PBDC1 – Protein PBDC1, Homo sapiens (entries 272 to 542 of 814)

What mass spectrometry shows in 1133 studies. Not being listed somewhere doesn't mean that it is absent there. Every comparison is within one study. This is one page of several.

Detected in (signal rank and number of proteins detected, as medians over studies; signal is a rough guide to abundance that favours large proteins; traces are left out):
- iPSC-derived podocytes [#1400 of 3400 (1 study)]
- kidney endothelial cells [#2100 of 8500 (1 study)]
- MNT-1 cells [#1800 of 5800 (2 studies, 1100 to 2400)]
- meibomian gland carcinoma cells [#1400 of 3800 (1 study)]
- A1847 cells [#1500 of 4400 (1 study)]
- coronary artery endothelial cells [#1600 of 4700 (3 studies, 810 to 2000)]
- A549-hACE2 cells (Homo sapiens with Severe acute respiratory syndrome coronavirus 2) [#1900 of 6700 (1 study)]
- MM6 cells [#1800 of 5900 (1 study)]
- patient-derived glioblastoma cells [#1500 of 4100 (1 study)]
- LUHMES cells [#1600 of 4700 (2 studies)]
- Ewing sarcoma xenograft tumors (Homo sapiens with Mus musculus) [#1800 of 5600 (1 study)]
- fibroblasts [#1900 of 6800 (5 studies, 1600 to 2100)]
- CD8+ T cell clones [#1300 of 2800 (1 study)]
- bronchial epithelial cells (Homo sapiens with Severe acute respiratory syndrome coronavirus 2) [#1700 of 5400 (1 study)]
- SH-SY5Y cells [#2000 of 7300 (14 studies, middle half 1700 to 2200)]
- pancreatic neuroendocrine neoplasm [#2000 of 7000 (1 study)]
- RD cells [#2100 of 7700 (2 studies, 1200 to 3000)]
- bronchoalveolar lavage fluid [#1300 of 3200 (2 studies, 960 to 1700)]
- A549-hACE2 cells [#1900 of 6700 (1 study)]
- breast [#1800 of 5900 (3 studies, 1500 to 2700)]
- K562 cells [#1800 of 6000 (22 studies, middle half 1500 to 2100)]
- skin tumor [#1900 of 6500 (1 study)]
- HFFF-TERT fibroblasts (Homo sapiens with human cytomegalovirus) [#1800 of 5800 (1 study)]
- MM.1S cells [#1800 of 5600 (8 studies, middle half 1500 to 1900)]
- circulating osteoprogenitor cells [#1300 of 2900 (1 study)]
- tumor-associated macrophages [#1600 of 4700 (2 studies, 1400 to 1800)]
- SK-N-BE(2)-C cells [#1600 of 4700 (1 study)]
- HUVEC [#1900 of 6500 (5 studies, 920 to 2100)]
- NCI-H2030 cells [#1800 of 5600 (2 studies, 1100 to 2500)]
- activated CD4+ T cells [#1400 of 3400 (1 study)]
- DLD-1 cells [#1800 of 5600 (6 studies, 1500 to 3500)]
- iPSC-derived cardiomyocytes [#1900 of 6100 (6 studies, 720 to 2200)]
- neural stem cell spheroids [#1200 of 2600 (1 study)]
- SaOS-2 cells [#1800 of 5400 (2 studies, 1500 to 2000)]
- HFFF-TERT fibroblasts (Homo sapiens with Human betaherpesvirus 5) [#2000 of 7000 (2 studies, 1400 to 2600)]
- giant cell tumor of bone cells [#2000 of 7000 (1 study)]
- foreskin fibroblasts [#1700 of 5100 (2 studies, 1500 to 2000)]
- substantia nigra [#1700 of 5200 (1 study)]
- medulloblastoma [#2100 of 7700 (2 studies, 2100 to 2200)]
- colorectal tumor [#1700 of 5100 (4 studies, 1500 to 1800)]
- medulloblastoma tumor [#2200 of 8300 (1 study)]
- neuroepithelial stem cells [#1400 of 3200 (1 study)]
- induced regulatory T cells [#1400 of 3500 (1 study)]
- lymphoblastoid cells [#1500 of 3600 (2 studies, 1400 to 1600)]
- KGN cells [#1600 of 4100 (3 studies, 1300 to 2400)]
- HepG2 cells [#1900 of 6000 (20 studies, middle half 1300 to 2500)]
- fibroblasts (Homo sapiens with human cytomegalovirus) [#2000 of 6600 (1 study)]
- HMC3 cells [#2200 of 8100 (2 studies, 2000 to 2400)]
- dermal fibroblasts [#1800 of 5700 (9 studies, middle half 1600 to 2300)]
- iPSC-derived microglia [#2000 of 6500 (3 studies, 1600 to 3900)]
- blood outgrowth endothelial cells [#2200 of 8300 (1 study)]
- VCaP cells [#1900 of 6300 (2 studies, 1600 to 2300)]
- MelJuSo cells [#1700 of 5000 (2 studies, 1300 to 2200)]
- tumor interstitial fluid [#1200 of 2200 (1 study)]
- ARPE-19 cells [#2000 of 6600 (2 studies, 1200 to 2800)]
- LGG275 astrocytoma cells [#1800 of 5300 (1 study)]
- articular chondrocytes [#2100 of 7200 (1 study)]
- brainstem organoids [#1400 of 3000 (1 study)]
- exocrine pancreas parenchyma [#1900 of 5900 (1 study)]
- cardiac fibroblasts [#1600 of 3900 (1 study)]
- dental pulp stem cells [#1600 of 4400 (1 study)]
- H460 cells [#1700 of 4800 (2 studies, 1500 to 2000)]
- ovarian tumor [#2100 of 7300 (3 studies, 1800 to 2600)]
- ileum [#1500 of 3500 (1 study)]
- OCI cells [#1300 of 2900 (1 study)]
- THP-1 cells [#1700 of 4800 (17 studies, middle half 1500 to 1900)]
- EBC-1 cells [#1800 of 5000 (2 studies, 780 to 2700)]
- SUP-T1 cells [#1300 of 2700 (2 studies, 1000 to 1600)]
- HaCaT cells (Homo sapiens with Human alphaherpesvirus 1) [#1900 of 5800 (1 study)]
- skeletal muscle myotubes [#1500 of 3600 (1 study)]
- monocyte-derived mature dendritic cells (Homo sapiens with Human alphaherpesvirus 2) [#1600 of 3900 (1 study)]
- bronchial epithelial cells (Homo sapiens with Severe acute respiratory syndrome-related coronavirus) [#1900 of 5400 (1 study)]
- SK-N-BE(2) cells [#2000 of 6600 (2 studies, 1200 to 2900)]
- liver spheroids [#1900 of 5900 (1 study)]
- A-498 cells [#1800 of 5300 (2 studies, 1800 to 1900)]
- kidney organoids [#1600 of 3800 (2 studies, 1300 to 1800)]
- WM-266-4 cells [#1300 of 2500 (1 study)]
- iPSC-derived astrocytes [#2100 of 6900 (3 studies, 1600 to 3400)]
- T cells [#1600 of 3900 (6 studies, 730 to 2700)]
- mitral valve [#1400 of 3000 (1 study)]
- KCNR cells [#2400 of 8700 (1 study)]
- dermal lymphatic endothelial cells [#1700 of 4600 (1 study)]
- T47D cells [#1800 of 5200 (6 studies, 1500 to 2900)]
- CD34+ hematopoietic stem/progenitor cells [#2100 of 7000 (1 study)]
- monocyte-derived mature dendritic cells [#1600 of 3900 (1 study)]
- pleura [#1900 of 5500 (1 study)]
- 2102Ep cells [#1400 of 3200 (1 study)]
- GSC456 glioblastoma stem cells [#2100 of 7000 (1 study)]
- monocyte-derived mature dendritic cells (Homo sapiens with Human alphaherpesvirus 1) [#1600 of 3900 (1 study)]
- B cells [#1700 of 4400 (2 studies, 1100 to 2300)]
- melanoma [#2200 of 7300 (3 studies, 1000 to 3300)]
- iPSC-derived myoblasts [#2000 of 5700 (1 study)]
- tumor pericytes [#1900 of 5600 (1 study)]
- liver sinusoidal endothelial cells [#2100 of 6800 (1 study)]
- thymus [#1400 of 3100 (1 study)]
- naive B cells [#1500 of 3300 (2 studies, 1300 to 1700)]
- KARPAS-45 cells [#1500 of 3400 (1 study)]
- mature monocyte-derived dendritic cells (Homo sapiens with human herpesvirus 2) [#1600 of 3800 (1 study)]
- LX-2 cells [#2200 of 7300 (2 studies, 2000 to 2400)]
- AML blasts [#2000 of 5800 (2 studies, 1300 to 2700)]
- endometrium [#1600 of 4000 (1 study)]
- bone marrow mesenchymal progenitor cells [#1500 of 3500 (1 study)]
- HCT116 cells [#1900 of 5400 (31 studies, middle half 1600 to 2300)]
- appendix [#1200 of 2000 (1 study)]
- Caki-1 cells [#1400 of 2800 (2 studies, 1300 to 1400)]
- colon goblet cells [#2200 of 6800 (1 study)]
- osteosarcoma cells [#2200 of 7100 (1 study)]
- pericytes [#2100 of 6500 (1 study)]
- synovial fibroblasts [#1700 of 4100 (2 studies, 1200 to 2100)]
- HK-2 cells [#1800 of 4600 (2 studies, 1100 to 2500)]
- NCI-H1650 cells [#1500 of 3300 (1 study)]
- pancreatic tumor [#1900 of 5100 (4 studies, 1600 to 3400)]
- HCA2 fibroblasts [#1200 of 2000 (1 study)]
- QBI-293 cells [#2200 of 7000 (1 study)]
- lung tumor [#2000 of 5700 (4 studies, 1800 to 3300)]
- bone marrow mesenchymal stem cells [#2000 of 5500 (2 studies, 1600 to 2300)]
- NB4 cells [#1900 of 4900 (2 studies, 1700 to 2000)]
- vertebra [#2000 of 5700 (1 study)]
- cytotrophoblast progenitor cells [#1400 of 2900 (1 study)]
- iPSC-derived endothelial cells [#2200 of 6700 (1 study)]
- anus [#1300 of 2600 (1 study)]
- JSQ-3 cells [#1500 of 3300 (1 study)]
- brain [#1900 of 4900 (4 studies, 1700 to 3400)]
- HCC1937 cells [#1700 of 4100 (1 study)]
- aortic valve [#1600 of 3800 (1 study)]
- MEG-01 cells [#2300 of 7300 (2 studies, 1600 to 2900)]
- umbilical cord blood [#1300 of 2200 (1 study)]
- brain microvascular endothelial cells [#1900 of 4900 (5 studies, 1900 to 2000)]
- SK-BR-3 cells [#2000 of 5600 (3 studies, 680 to 2200)]
- gastric cancer cell lines [#2300 of 7500 (1 study)]
- pancreatic islets [#2100 of 5800 (2 studies, 1600 to 2500)]
- AMO-1 cells [#1700 of 3900 (2 studies, 1600 to 1800)]
- trophoblast stem cells [#1900 of 5200 (2 studies, 1600 to 2300)]
- BE(2)-C cells [#2000 of 5400 (2 studies, 1500 to 2500)]
- myotubes [#1900 of 4800 (1 study)]
- PNT1A cells [#2000 of 5300 (1 study)]
- mature monocyte-derived dendritic cells [#1700 of 3800 (1 study)]
- epidermis [#1300 of 2300 (3 studies, 840 to 1500)]
- SIG-M5 cells [#2100 of 5800 (1 study)]
- Huh7 cells (Homo sapiens with Severe acute respiratory syndrome coronavirus 2) [#2100 of 5900 (2 studies, 560 to 3600)]
- cardiac microtissue [#1600 of 3300 (1 study)]
- CD3+ T cells [#1500 of 3100 (1 study)]
- H226 cells [#1500 of 3100 (1 study)]
- A549 cells (Homo sapiens with Human adenovirus C serotype 5) [#2000 of 5600 (1 study)]
- H1975 cells [#1500 of 3000 (1 study)]
- retinal pigment epithelium [#2300 of 7100 (1 study)]
- HPAC cells [#2200 of 6100 (1 study)]
- HT-1080 cells [#2000 of 5000 (5 studies, 1100 to 2500)]
- adrenal gland [#2200 of 6300 (3 studies, 920 to 2600)]
- ABC-1 cells [#1600 of 3300 (1 study)]
- sperm [#1900 of 4500 (6 studies, 980 to 2500)]
- lung [#2000 of 5300 (6 studies, 1600 to 2700)]
- endothelial cells [#1400 of 2700 (2 studies, 630 to 2200)]
- urothelial tumoroids [#1700 of 3800 (1 study)]
- skin [#1600 of 3400 (9 studies, middle half 1400 to 1900)]
- ME-1 cells [#2100 of 5800 (1 study)]
- Huh7 xenograft tumor (Homo sapiens with Mus musculus) [#1900 of 4400 (1 study)]
- esophagus [#1900 of 4600 (4 studies, 160 to 2500)]
- hippocampus [#1800 of 4100 (1 study)]
- seminal vesicle [#1200 of 1800 (1 study)]
- prostate [#1900 of 4700 (2 studies, 1400 to 2400)]
- platelets [#1700 of 3500 (3 studies, 920 to 2100)]
- HPB-ALL cells [#1600 of 3200 (1 study)]
- adipose-derived stem cells [#1600 of 3100 (1 study)]
- Mono-Mac-6 cells [#2200 of 6000 (1 study)]
- MUTZ-3 cells [#1800 of 4200 (1 study)]
- SUIT-2 cells [#1400 of 2500 (1 study)]
- PL-21 cells [#2100 of 5700 (1 study)]
- EOL-1 cells [#2200 of 5900 (1 study)]
- UT-7 cells [#2200 of 5900 (1 study)]
- mature monocyte-derived dendritic cells (Homo sapiens with human herpesvirus 1) [#1700 of 3800 (1 study)]
- bronchial epithelial cells [#1900 of 4600 (2 studies, 1700 to 2100)]
- CCRF-CEM cells [#1700 of 3600 (1 study)]
- P12-ICHIKAWA cells [#1600 of 3300 (1 study)]
- neutrophils [#1600 of 3200 (3 studies, 1200 to 1900)]
- ERα-CALUX cells [#2000 of 4700 (1 study)]
- MRC-5 cells [#2000 of 4700 (2 studies, 1400 to 2600)]
- iPSC-derived cardiac cells [#2400 of 6800 (1 study)]
- osteoblasts [#2400 of 7100 (1 study)]
- Expi293F cells [#1700 of 3400 (1 study)]
- trigeminal ganglion [#1400 of 2300 (1 study)]
- pancreatic tumor epithelium [#1600 of 3200 (1 study)]
- skin fibroblasts [#1900 of 4400 (7 studies, 900 to 2200)]
- cerebellum [#1800 of 3900 (1 study)]
- HPNE cells [#2000 of 4900 (1 study)]
- IMR-32 cells [#1600 of 3200 (1 study)]
- MO3.13 cells [#1600 of 3200 (1 study)]
- SD-1 cells [#2200 of 5700 (1 study)]
- C-28/I2 cells [#1800 of 3800 (1 study)]
- urothelial tumor cells [#1800 of 3700 (1 study)]
- cortical neurons [#1400 of 2200 (1 study)]
- head and neck squamous cell carcinoma tumor [#2800 of 9200 (1 study)]
- organotypic epidermis [#2400 of 6700 (1 study)]
- IMR-90 cells [#2500 of 7500 (1 study)]
- NCI-H292 cells [#2300 of 6000 (1 study)]
- MKL-1 cells (Homo sapiens with Merkel cell polyomavirus) [#1800 of 3900 (1 study)]
- mesenchymal stem cells [#2300 of 6300 (3 studies, 1700 to 2400)]
- OCI-AML5 cells [#2300 of 5900 (1 study)]
- breast tumor [#2000 of 4600 (5 studies, 1700 to 2300)]
- DKFZ-BT40 cells [#2200 of 5600 (1 study)]
- MCF7-TR cells [#1700 of 3100 (1 study)]
- LOUCY cells [#1800 of 3600 (1 study)]
- placenta barrier model [#2500 of 7000 (1 study)]
- HEL92.1.7 cells [#2300 of 5800 (1 study)]
- SW48 cells [#1700 of 3400 (1 study)]
- JJN-3 cells [#2700 of 8400 (1 study)]
- peripheral blood leukocytes [#1900 of 4100 (1 study)]
- LS174T cells [#2300 of 6000 (1 study)]
- H4 cells [#2100 of 5100 (1 study)]
- RPTEC/TERT1 cells [#1700 of 3300 (2 studies, 1500 to 2000)]
- HPAF-II cells [#1600 of 2700 (3 studies, 1300 to 1600)]
- rectal cancer [#1900 of 4000 (1 study)]
- HSC-6 cells [#1700 of 3200 (1 study)]
- colon mucosa [#1800 of 3700 (4 studies, 1700 to 2100)]
- AML cells [#2300 of 5800 (4 studies, 1300 to 2900)]
- hippocampal graft (Homo sapiens with Mus musculus) [#2600 of 7600 (1 study)]
- ALL-SIL cells [#1700 of 3300 (1 study)]
- SK-MEL-239 cells [#2100 of 4700 (1 study)]
- fibroblasts (Homo sapiens with Human betaherpesvirus 5) [#2500 of 6900 (1 study)]
- THP-1 cells (Homo sapiens with Semliki Forest virus) [#2100 of 4900 (1 study)]
- cancer-associated fibroblasts [#2400 of 6400 (1 study)]
- MOLT-16 cells [#1800 of 3400 (1 study)]
- bone marrow mesenchymal stromal cells [#2300 of 5800 (1 study)]
- thoracic aorta [#2500 of 6800 (1 study)]
- THP-1 cells (Homo sapiens with Mycobacterium marinum) [#1700 of 3100 (1 study)]
- HPDE cells [#1500 of 2500 (1 study)]
- skin-derived mast cells [#2000 of 4100 (1 study)]
- infrarenal aorta [#1500 of 2300 (1 study)]
- gingival fibroblasts (Homo sapiens with Human alphaherpesvirus 1) [#2200 of 5200 (1 study)]
- colon organoids [#2300 of 5400 (2 studies, 2100 to 2500)]
- 92-1 cells [#1700 of 2900 (1 study)]
- naive pluripotent stem cells [#2000 of 4300 (1 study)]
- cultured breast cell line [#2600 of 6900 (1 study)]
- PeTa cells [#1900 of 3700 (1 study)]
- ACHN cells [#1800 of 3400 (1 study)]
- femoral artery [#1900 of 3600 (1 study)]
- PEER cells [#1800 of 3400 (1 study)]
- internal thoracic artery endothelial cells [#1700 of 3000 (1 study)]
- epithelial cells [#1700 of 2900 (1 study)]
- bone marrow leukemic blasts [#1500 of 2200 (1 study)]
- A673 cells [#2400 of 5900 (2 studies, 2000 to 2800)]
- astrocytes [#2000 of 4000 (3 studies, 1700 to 3600)]
- midbrain organoids [#2100 of 4400 (2 studies, 1400 to 2700)]
- Capan-2 cells [#1900 of 3700 (2 studies, 1500 to 2300)]
- intestinal epithelial cell monolayers [#2300 of 5500 (1 study)]
- OCI-AML2 cells [#2300 of 5200 (2 studies, 2000 to 2600)]
- CFPAC-1 cells [#1500 of 2300 (1 study)]
- chronic lymphocytic leukemia cells [#2000 of 3800 (3 studies, 1800 to 2000)]
- iPSC-derived cortical neurons [#2300 of 5500 (2 studies, 1600 to 3100)]
- SU-DIPGXIII cells [#1600 of 2600 (1 study)]
- acute myeloid leukemia cells [#2100 of 4300 (1 study)]
- TT cells [#2900 of 8100 (1 study)]
- MD55A3 cells [#2800 of 7700 (1 study)]
- HFF-1 cells (Homo sapiens with Human betaherpesvirus 5) [#2300 of 5100 (1 study)]
- heart [#1700 of 2800 (1 study)]
- NCI-H929 cells [#2900 of 8500 (1 study)]
- synovial membrane [#2700 of 7000 (1 study)]
- temporal artery [#2100 of 4200 (1 study)]
- Hep3B2.1-7 cells [#2600 of 6600 (1 study)]
- skeletal muscle [#1900 of 3700 (6 studies, 1400 to 3100)]
- UPMM3 cells [#1800 of 3200 (1 study)]
- cultured cancer cells [#2900 of 8300 (1 study)]
- COR-L24 cells [#3000 of 8500 (1 study)]
- neuroblastoma cells [#2000 of 3800 (1 study)]
- granulosa cells [#2000 of 4000 (4 studies, 940 to 2400)]
- enteroids [#2600 of 6300 (1 study)]
- tonsil [#1900 of 3600 (2 studies, 1300 to 2600)]
- colon [#2100 of 4400 (5 studies, 1600 to 2500)]
- SiHa cells (Homo sapiens with Human papillomavirus type 16) [#2000 of 3900 (1 study)]
- ML-2 cells [#2500 of 5800 (1 study)]
- nasal epithelium ALI culture [#2100 of 4300 (1 study)]